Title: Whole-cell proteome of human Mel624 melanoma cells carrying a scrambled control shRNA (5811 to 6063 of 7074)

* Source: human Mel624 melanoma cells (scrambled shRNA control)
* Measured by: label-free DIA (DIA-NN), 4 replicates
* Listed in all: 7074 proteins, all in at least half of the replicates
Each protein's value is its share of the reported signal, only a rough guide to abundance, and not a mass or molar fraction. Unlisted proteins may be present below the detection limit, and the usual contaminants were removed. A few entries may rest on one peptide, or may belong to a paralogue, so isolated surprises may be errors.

MED11 (Mediator of RNA polymerase II transcription subunit 11): 4.2 ppm; CRACD (Capping protein-inhibiting regulator of actin dynamics): 4.2 ppm; DIPK1A (Divergent protein kinase domain 1A): 4.2 ppm; GRIPAP1 (GRIP1-associated protein 1): 4.2 ppm; STK39 (STE20/SPS1-related proline-alanine-rich protein kinase): 4.2 ppm; FOXC1 (Forkhead box protein C1): 4.2 ppm; CTDP1 (RNA polymerase II subunit A C-terminal domain phosphatase): 4.2 ppm; VEZT (Vezatin): 4.1 ppm; SLC5A4 (Probable glucose sensor protein SLC5A4): 4.1 ppm; TBCC (Tubulin-specific chaperone C): 4.1 ppm; CNOT4 (CCR4-NOT transcription complex subunit 4): 4.1 ppm; EXOC6B (Exocyst complex component 6B): 4.1 ppm.
IRF2BPL (Probable E3 ubiquitin-protein ligase IRF2BPL): 4.1 ppm; CUEDC2 (CUE domain-containing protein 2): 4.1 ppm; TRAPPC12 (Trafficking protein particle complex subunit 12): 4.1 ppm; TCEAL4 (Transcription elongation factor A protein-like 4): 4.1 ppm; TNRC18 (Trinucleotide repeat-containing gene 18 protein): 4.1 ppm; PRXL2B (Prostamide/prostaglandin F synthase): 4.1 ppm; CHKA (Choline kinase alpha): 4.1 ppm; CNIH4 (Protein cornichon homolog 4): 4.1 ppm, detected in 3 of 4; FBXO7 (F-box only protein 7): 4.1 ppm; PARP14 (Protein mono-ADP-ribosyltransferase PARP14): 4.1 ppm; NEURL4 (Neuralized-like protein 4): 4.1 ppm; KATNB1 (Katanin p80 WD40 repeat-containing subunit B1): 4.1 ppm.
STAT2 (Signal transducer and activator of transcription 2): 4.1 ppm; OTULIN (Ubiquitin thioesterase otulin): 4.1 ppm; BBC3 (Bcl-2-binding component 3, isoforms 1/2): 4.1 ppm; PKLR (Pyruvate kinase PKLR): 4.1 ppm; TYMP (Thymidine phosphorylase): 4 ppm; P3H2 (Prolyl 3-hydroxylase 2): 4 ppm; ERCC1 (DNA excision repair protein ERCC-1): 4 ppm; CTSF (Cathepsin F): 4 ppm; TXNIP (Thioredoxin-interacting protein): 4 ppm; CTPS2 (CTP synthase 2): 4 ppm; NECTIN1 (Nectin-1): 4 ppm; SNX14 (Sorting nexin-14): 4 ppm.
RIOK2 (Serine/threonine-protein kinase RIO2): 4 ppm; PRPSAP1 (Phosphoribosyl pyrophosphate synthase-associated protein 1): 4 ppm; ZDHHC18 (Palmitoyltransferase ZDHHC18): 4 ppm; HABP4 (Intracellular hyaluronan-binding protein 4): 4 ppm; RASSF8 (Ras association domain-containing protein 8): 4 ppm; LAD1 (Ladinin-1): 4 ppm; TAOK2 (Serine/threonine-protein kinase TAO2): 4 ppm; IQGAP2 (Ras GTPase-activating-like protein IQGAP2): 4 ppm; FLYWCH2 (FLYWCH family member 2): 4 ppm; LENG9 (Leukocyte receptor cluster member 9): 4 ppm; ABR (Active breakpoint cluster region-related protein): 4 ppm; SFXN2 (Sideroflexin-2): 4 ppm, detected in 3 of 4.
ARHGAP11A (Rho GTPase-activating protein 11A): 4 ppm; DMXL2 (DmX-like protein 2): 4 ppm; UBE3C (Ubiquitin-protein ligase E3C): 4 ppm; ZDHHC8 (Palmitoyltransferase ZDHHC8): 4 ppm; PPARGC1A (Peroxisome proliferator-activated receptor gamma coactivator 1-alpha): 4 ppm; TAB1 (TGF-beta-activated kinase 1 and MAP3K7-binding protein 1): 4 ppm; FOSL2 (Fos-related antigen 2): 4 ppm; ZNF740 (Zinc finger protein 740): 4 ppm; OGFOD1 (Prolyl 3-hydroxylase OGFOD1): 4 ppm; WDR83 (WD repeat domain-containing protein 83): 4 ppm; RNF167 (E3 ubiquitin-protein ligase RNF167): 4 ppm; IL6ST (Interleukin-6 receptor subunit beta): 3.9 ppm.
PPP3R1 (Calcineurin subunit B type 1): 3.9 ppm; KAT2A (Histone acetyltransferase KAT2A): 3.9 ppm; SMYD3 (Histone-lysine N-methyltransferase SMYD3): 3.9 ppm; ACOX3 (Peroxisomal acyl-coenzyme A oxidase 3): 3.9 ppm; KDM4B (Lysine-specific demethylase 4B): 3.9 ppm; BCAS3 (BCAS3 microtubule associated cell migration factor): 3.9 ppm; UXS1 (UDP-glucuronic acid decarboxylase 1): 3.9 ppm; VPS50 (Syndetin): 3.9 ppm; CROCC (Rootletin): 3.9 ppm; DOCK1 (Dedicator of cytokinesis protein 1): 3.9 ppm; PUDP (Pseudouridine-5'-phosphatase): 3.9 ppm; RNASET2 (Ribonuclease T2): 3.9 ppm.
CWF19L2 (CWF19-like protein 2): 3.9 ppm; IFI30 (Gamma-interferon-inducible lysosomal thiol reductase): 3.9 ppm, detected in 3 of 4; CENPQ (Centromere protein Q): 3.9 ppm; MSMO1 (Methylsterol monooxygenase 1): 3.9 ppm; EN2 (Homeobox protein engrailed-2): 3.9 ppm; TRIM3 (Tripartite motif-containing protein 3): 3.9 ppm; PSMG4 (Proteasome assembly chaperone 4): 3.9 ppm; ATP1A2 (Sodium/potassium-transporting ATPase subunit alpha-2): 3.9 ppm; DENND6A (Protein DENND6A): 3.9 ppm; WASF3 (Actin-binding protein WASF3): 3.9 ppm; BCL6 (B-cell lymphoma 6 protein): 3.9 ppm; RAB11FIP5 (Rab11 family-interacting protein 5): 3.9 ppm.
GALNT10 (Polypeptide N-acetylgalactosaminyltransferase 10): 3.9 ppm; LIPA (Lysosomal acid lipase/cholesteryl ester hydrolase): 3.9 ppm; C3 (Complement C3): 3.9 ppm, detected in 2 of 4; RALBP1 (RalA-binding protein 1): 3.9 ppm; FASTKD3 (FAST kinase domain-containing protein 3, mitochondrial): 3.9 ppm; LTBP3 (Latent-transforming growth factor beta-binding protein 3): 3.9 ppm; IFIT5 (Interferon-induced protein with tetratricopeptide repeats 5): 3.9 ppm, detected in 3 of 4; MTURN (Maturin): 3.9 ppm; CEP43 (Centrosomal protein 43): 3.9 ppm; TXNL4A (Thioredoxin-like protein 4A): 3.9 ppm; BSDC1 (BSD domain-containing protein 1): 3.8 ppm; HIGD1A (HIG1 domain family member 1A, mitochondrial): 3.8 ppm.
TMT1A (Thiol S-methyltransferase TMT1A): 3.8 ppm; ASCC1 (Activating signal cointegrator 1 complex subunit 1): 3.8 ppm; PARG (Poly(ADP-ribose) glycohydrolase): 3.8 ppm; SSBP4 (Single-stranded DNA-binding protein 4): 3.8 ppm; HDDC3 (Guanosine-3',5'-bis(diphosphate) 3'-pyrophosphohydrolase MESH1): 3.8 ppm; MEA1 (Male-enhanced antigen 1): 3.8 ppm; ARHGAP5 (Rho GTPase-activating protein 5): 3.8 ppm; PROCR (Endothelial protein C receptor): 3.8 ppm; ST6GALNAC3 (Alpha-N-acetylgalactosaminide alpha-2,6-sialyltransferase 3): 3.8 ppm; CDK19 (Cyclin-dependent kinase 19): 3.8 ppm; DHDDS (Dehydrodolichyl diphosphate synthase complex subunit DHDDS): 3.8 ppm, detected in 3 of 4; DGKH (Diacylglycerol kinase eta): 3.8 ppm.
PHACTR4 (Phosphatase and actin regulator 4): 3.8 ppm; TBC1D7 (TBC1 domain family member 7): 3.8 ppm; NUS1 (Dehydrodolichyl diphosphate synthase complex subunit NUS1): 3.8 ppm; ZDHHC13 (Palmitoyltransferase ZDHHC13): 3.8 ppm; CLCN5 (H(+)/Cl(-) exchange transporter 5): 3.8 ppm; MAPKAPK2/MAPKAPK3 (MAP kinase-activated protein kinase 2): 3.8 ppm; SLC47A1 (Multidrug and toxin extrusion protein 1): 3.8 ppm; PDZRN3 (E3 ubiquitin-protein ligase PDZRN3): 3.8 ppm; ATP10A (Phospholipid-transporting ATPase VA): 3.8 ppm; ITGA5 (Integrin alpha-5): 3.8 ppm; ETV3 (ETS translocation variant 3): 3.8 ppm; GPN3 (GPN-loop GTPase 3): 3.8 ppm.
BCLAF3 (BCLAF1 and THRAP3 family member 3): 3.7 ppm; CAMK2G/CAMK2D (Calcium/calmodulin-dependent protein kinase type II subunit gamma): 3.7 ppm; CRYZL1 (Quinone oxidoreductase-like protein 1): 3.7 ppm; ELOF1 (Transcription elongation factor 1 homolog): 3.7 ppm; STX2 (Syntaxin-2): 3.7 ppm; DNAJB9 (DnaJ homolog subfamily B member 9): 3.7 ppm; WDR24 (GATOR2 complex protein WDR24): 3.7 ppm, detected in 3 of 4; NGFR (Tumor necrosis factor receptor superfamily member 16): 3.7 ppm; SETDB1 (Histone-lysine N-methyltransferase SETDB1): 3.7 ppm; ZNF652 (Zinc finger protein 652): 3.7 ppm; POP5 (Ribonuclease P/MRP protein subunit POP5): 3.7 ppm; BRCC3 (Lys-63-specific deubiquitinase BRCC36): 3.7 ppm.
FAM111A (Serine protease FAM111A): 3.7 ppm; RIN1 (Ras and Rab interactor 1): 3.7 ppm; TUFT1 (Tuftelin): 3.7 ppm; TRMT11 (tRNA (guanine(10)-N(2))-methyltransferase TRMT11): 3.7 ppm; ECT2 (Protein ECT2): 3.7 ppm; ARAP3 (Arf-GAP with Rho-GAP domain, ANK repeat and PH domain-containing protein 3): 3.7 ppm; ERI1 (3'-5' exoribonuclease 1): 3.7 ppm; ARIH2 (E3 ubiquitin-protein ligase ARIH2): 3.6 ppm; NBEA (Neurobeachin): 3.6 ppm; FAM90A8 (Protein FAM90A8): 3.6 ppm; NGLY1 (Peptide-N(4)-(N-acetyl-beta-glucosaminyl)asparagine amidase): 3.6 ppm; TP53 (Cellular tumor antigen p53): 3.6 ppm.
AMBRA1 (Activating molecule in BECN1-regulated autophagy protein 1): 3.6 ppm; ZNF460 (Zinc finger protein 460): 3.6 ppm; GAPDHS (Glyceraldehyde-3-phosphate dehydrogenase, testis-specific): 3.6 ppm; C1orf122 (Uncharacterized protein C1orf122): 3.6 ppm; ZNF770 (Zinc finger protein 770): 3.6 ppm; AKAP10 (A-kinase anchor protein 10, mitochondrial): 3.6 ppm; BRF1 (Transcription factor IIIB 90 kDa subunit): 3.6 ppm; NOL3 (Nucleolar protein 3): 3.6 ppm; TGIF1 (Homeobox protein TGIF1): 3.6 ppm; GREB1 (Protein GREB1): 3.6 ppm; AGAP1 (Arf-GAP with GTPase, ANK repeat and PH domain-containing protein 1): 3.6 ppm; SH3GLB2/SH3GLB1 (Endophilin-B2): 3.6 ppm.
RIPK4 (Receptor-interacting serine/threonine-protein kinase 4): 3.6 ppm; TBC1D9B (TBC1 domain family member 9B): 3.6 ppm; NMRAL1 (NmrA-like family domain-containing protein 1): 3.6 ppm; RNFT1 (E3 ubiquitin-protein ligase RNFT1): 3.6 ppm; MGAT4B (Alpha-1,3-mannosyl-glycoprotein 4-beta-N-acetylglucosaminyltransferase B): 3.6 ppm; GET1 (Guided entry of tail-anchored proteins factor 1): 3.6 ppm; GABRB3 (Gamma-aminobutyric acid receptor subunit beta-3): 3.6 ppm; ZFP64 (Zinc finger protein 64): 3.6 ppm; PARP12 (Protein mono-ADP-ribosyltransferase PARP12): 3.6 ppm; TMEM132A (Transmembrane protein 132A): 3.6 ppm; ADCY6 (Adenylate cyclase type 6): 3.6 ppm; ATXN7 (Ataxin-7): 3.6 ppm.
RALGAPA2 (Ral GTPase-activating protein subunit alpha-2): 3.6 ppm; RFXAP (Regulatory factor X-associated protein): 3.6 ppm; CRYL1 (Lambda-crystallin homolog): 3.6 ppm; LRBA (Lipopolysaccharide-responsive and beige-like anchor protein): 3.5 ppm; HIVEP2 (Transcription factor HIVEP2): 3.5 ppm; ZFYVE26 (Zinc finger FYVE domain-containing protein 26): 3.5 ppm; PIK3R2 (Phosphatidylinositol 3-kinase regulatory subunit beta): 3.5 ppm; ESRP2 (Epithelial splicing regulatory protein 2): 3.5 ppm; MGAT5 (Alpha-1,6-mannosylglycoprotein 6-beta-N-acetylglucosaminyltransferase A): 3.5 ppm; NFAT5 (Nuclear factor of activated T-cells 5): 3.5 ppm; BTD (Biotinidase): 3.5 ppm; TRAF4 (TNF receptor-associated factor 4): 3.5 ppm.
PTGR2 (Prostaglandin reductase 2): 3.5 ppm; ZNF513 (Zinc finger protein 513): 3.5 ppm; CTU1 (Cytoplasmic tRNA 2-thiolation protein 1): 3.5 ppm; DDB2 (DNA damage-binding protein 2): 3.5 ppm; FAM114A1 (Protein NOXP20): 3.5 ppm; NME7 (Nucleoside diphosphate kinase homolog 7): 3.5 ppm; CCDC97 (Coiled-coil domain-containing protein 97): 3.5 ppm; ZNFX1 (NFX1-type zinc finger-containing protein 1): 3.5 ppm; NEDD4 (E3 ubiquitin-protein ligase NEDD4): 3.5 ppm; RHBDF2 (Inactive rhomboid protein 2): 3.5 ppm; CAMSAP1 (Calmodulin-regulated spectrin-associated protein 1): 3.5 ppm; DIS3L2 (DIS3-like exonuclease 2): 3.5 ppm.
ATF6B (Cyclic AMP-dependent transcription factor ATF-6 beta): 3.5 ppm; AP5M1 (AP-5 complex subunit mu-1): 3.4 ppm; ZNF511 (Zinc finger protein 511): 3.4 ppm; SLC39A6 (Zinc transporter ZIP6): 3.4 ppm; OARD1 (ADP-ribose glycohydrolase OARD1): 3.4 ppm; PIP5K1C/PIP5K1A (Phosphatidylinositol 4-phosphate 5-kinase type-1 gamma): 3.4 ppm; TMOD2 (Tropomodulin-2): 3.4 ppm; PYGO2 (Pygopus homolog 2): 3.4 ppm; RPS6KB1 (Ribosomal protein S6 kinase beta-1): 3.4 ppm; COMMD3 (COMM domain-containing protein 3): 3.4 ppm, detected in 3 of 4; SMOC1 (SPARC-related modular calcium-binding protein 1): 3.4 ppm; ZNF217 (Zinc finger protein 217): 3.4 ppm.
PDCD2 (Programmed cell death protein 2): 3.4 ppm; TMEM41A (Transmembrane protein 41A): 3.4 ppm; HIP1R (Huntingtin-interacting protein 1-related protein): 3.4 ppm; RHBDD3 (Rhomboid domain-containing protein 3): 3.4 ppm; SLC39A7 (Zinc transporter SLC39A7): 3.4 ppm; SAMD4A (Protein Smaug homolog 1): 3.4 ppm, detected in 3 of 4; KCNH7 (Voltage-gated inwardly rectifying potassium channel KCNH7): 3.4 ppm; PRDM15 (PR domain zinc finger protein 15): 3.4 ppm; PPP1R37 (Protein phosphatase 1 regulatory subunit 37): 3.4 ppm; MAGED1 (Melanoma-associated antigen D1): 3.4 ppm; ZC3H8 (Zinc finger CCCH domain-containing protein 8): 3.4 ppm; MDFIC (MyoD family inhibitor domain-containing protein): 3.4 ppm.
LMTK2 (Serine/threonine-protein kinase LMTK2): 3.4 ppm; ST3GAL5 (Lactosylceramide alpha-2,3-sialyltransferase): 3.4 ppm; MTCL3 (Microtubule cross-linking factor 3): 3.4 ppm; ROCK1 (Rho-associated protein kinase 1): 3.4 ppm; USP42 (Ubiquitin carboxyl-terminal hydrolase 42): 3.4 ppm; KATNAL1 (Katanin p60 ATPase-containing subunit A-like 1): 3.3 ppm; HEATR5B (HEAT repeat-containing protein 5B): 3.3 ppm; RNF220 (E3 ubiquitin-protein ligase RNF220): 3.3 ppm; HIKESHI (Protein Hikeshi): 3.3 ppm; ATG13 (Autophagy-related protein 13): 3.3 ppm; RC3H1 (Roquin-1): 3.3 ppm; TBC1D22A (TBC1 domain family member 22A): 3.3 ppm.
PDE4B (3',5'-cyclic-AMP phosphodiesterase 4B): 3.3 ppm, detected in 3 of 4; PRR14L/PRR14 (Protein PRR14L): 3.3 ppm; PHPT1 (14 kDa phosphohistidine phosphatase): 3.3 ppm; MAPKAPK3 (MAP kinase-activated protein kinase 3): 3.3 ppm; LAMA4 (Laminin subunit alpha-4): 3.3 ppm; ANKZF1 (tRNA endonuclease ANKZF1): 3.3 ppm; PSMG3-AS1 (Putative uncharacterized protein PSMG3-AS1): 3.3 ppm; FBXL19 (F-box/LRR-repeat protein 19): 3.3 ppm; SMDT1 (Essential MCU regulator, mitochondrial): 3.3 ppm; AP5Z1 (AP-5 complex subunit zeta-1): 3.3 ppm; YJU2 (Splicing factor YJU2): 3.3 ppm; CLSTN1 (Calsyntenin-1): 3.3 ppm.
MLLT10 (Protein AF-10): 3.3 ppm; GNPAT (Dihydroxyacetone phosphate acyltransferase): 3.3 ppm; PODXL2 (Podocalyxin-like protein 2): 3.3 ppm; TECPR2 (Tectonin beta-propeller repeat-containing protein 2): 3.3 ppm; TMPPE (Transmembrane protein with metallophosphoesterase domain): 3.3 ppm; PLA2G15 (Lysosomal phospholipase A and acyltransferase): 3.3 ppm; ELMO2 (Engulfment and cell motility protein 2): 3.3 ppm; GPR107 (Protein GPR107): 3.3 ppm; PKIG (cAMP-dependent protein kinase inhibitor gamma): 3.3 ppm; TAPBPL (Tapasin-related protein): 3.3 ppm; TOPORS (E3 ubiquitin-protein ligase Topors): 3.3 ppm; ULK3 (Serine/threonine-protein kinase ULK3): 3.3 ppm.
CARM1 (Histone-arginine methyltransferase CARM1): 3.3 ppm.